# Rbp2 (Retinol-binding protein 2), Mus musculus [Q08652]

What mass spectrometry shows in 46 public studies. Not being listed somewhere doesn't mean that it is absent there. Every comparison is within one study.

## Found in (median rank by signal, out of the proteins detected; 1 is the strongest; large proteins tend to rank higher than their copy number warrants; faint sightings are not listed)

- intestine [rank 42 of 6000 (4 studies, 18 to 66)]
- jejunum [rank 56 of 4500 (4 studies, 3 to 1500)]
- small intestine [rank 140 of 5200 (3 studies, 45 to 1300)]
- tear fluid [rank 97 of 1300 (2 studies, 96 to 98)]
- intestinal juice [rank 67 of 360 (1 study)]
- saliva [rank 320 of 2700 (1 study)]
- cornea [rank 210 of 1000 (2 studies, 120 to 300)]
- intestinal organoids [rank 520 of 4600 (3 studies, 56 to 2400)]
- urine [rank 320 of 1300 (2 studies, 260 to 380)]
- nucleus pulposus [rank 580 of 4300 (1 study)]
- cornea (Mus musculus with Homo sapiens) [rank 360 of 830 (1 study)]
- small intestine epithelium [rank 830 of 4200 (2 studies, 700 to 960)]
- stomach [rank 1200 of 7700 (3 studies, 320 to 1200)]
- Paneth cells [rank 1000 of 4600 (1 study)]
- intestinal crypts [rank 1100 of 4100 (1 study)]
- paw skin [rank 1500 of 6900 (2 studies, 1200 to 1700)]
- Paneth cells (Mus musculus with Salmonella enterica) [rank 1400 of 4600 (1 study)]
- large intestine [rank 1900 of 7300 (1 study)]
- ileum [rank 1800 of 6100 (1 study)]
- blood plasma [rank 940 of 1600 (2 studies, 240 to 1700)]
- iKras PDAC cells [rank 1700 of 5100 (1 study)]
- back skin [rank 1500 of 3600 (1 study)]
- colon [rank 3200 of 6800 (2 studies, 1100 to 5300)]
- brain endothelial cells [rank 3600 of 7200 (1 study)]
- gastric epithelial cells [rank 2800 of 4400 (1 study)]
- skeletal muscle [rank 3100 of 4600 (1 study)]
- astrocytes [rank 4000 of 6200 (1 study)]
- intestinal epithelial cells [rank 4700 of 7300 (1 study)]

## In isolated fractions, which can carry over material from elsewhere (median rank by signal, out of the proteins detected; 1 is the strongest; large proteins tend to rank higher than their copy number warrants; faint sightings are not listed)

- blood serum, VLDL [rank 84 of 960 (1 study)]
- blood serum, LDL [rank 92 of 400 (1 study)]
- dental epithelium, nucleus [rank 340 of 2000 (1 study)]
- intestinal organoids, mitochondria [rank 610 of 2700 (1 study)]

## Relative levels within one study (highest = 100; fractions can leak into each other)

- stomach 100, small intestine 15, large intestine 12
- paw skin 100

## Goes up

- forepaws of mice | RDEB vs wild type, 3-4 weeks old | 13x (n=3)
- paraffin-embedded ileum of female C57BL/6 mice | Schistosoma mansoni infection (7 weeks) vs uninfected | quantified only in week 7 infected (n=3)
- paraffin-embedded ileum of female C57BL/6 mice | 7 weeks vs 5 weeks after Schistosoma mansoni infection | quantified only in week 7 infected (n=3)
- mini-gut organoids grown from mouse Lgr5+ intestinal stem cells in Matrigel | differentiated enterocyte-like state (Wnt inhibition with IWP-2) vs crypt-like state (Wnt stimulation with CHIR99021) | 37x (n=3)
- culture medium of mini-gut organoids grown from mouse Lgr5+ intestinal stem cells | differentiated enterocyte-like state (Wnt inhibition with IWP-2) vs crypt-like state (Wnt stimulation with CHIR99021) | 2.9x (n=2)
- mini-gut organoids grown in Matrigel from mouse Lgr5+ intestinal stem cells | differentiated (Wnt inhibition, IWP-2) vs crypt-like (Wnt stimulation, CHIR99021) | 37x (n=3)
- small intestinal organoids from VillinCreER T2 Cdk8 flox/flox Cdk19 knockout mice | 4-OHT-induced Cdk8 deletion (Cdk8/19 knockout) vs ethanol vehicle | 2x (n=3)
- back skin of adult mice | imiquimod with vehicle gel vs vehicle gel only | 3.8x (n=6)
- small intestinal crypts of young mice | dietary restriction vs ad libitum feeding | 2.1x (n=4)

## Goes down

- EpCAM+ colonic epithelial cells sorted from distal colon of C57BL/6 mice | wild-type C. rodentium-attached cells (6 dpi) vs uninfected | 13x (n=3)
- EpCAM+ colonic epithelial cells sorted from distal colon of C57BL/6 mice | CRM12 C. rodentium-attached cells (6 dpi) vs uninfected | 9.3x (n=3)
- tears of adult female mice | corneal abrasion (18 h) vs basal, in Pax6+/- mutant mice | 1.9x (n=5)

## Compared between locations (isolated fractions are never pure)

- Mus musculus | distal vs proximal colon epithelium | 1.7x higher (n=4)
- Mus musculus | Lgr5-high cells vs Lgr5-low cells | 11x lower (n=12)
- Mus musculus | epithelial cell-enriched fraction vs whole jejunum tissue | 1.8x higher (n=9)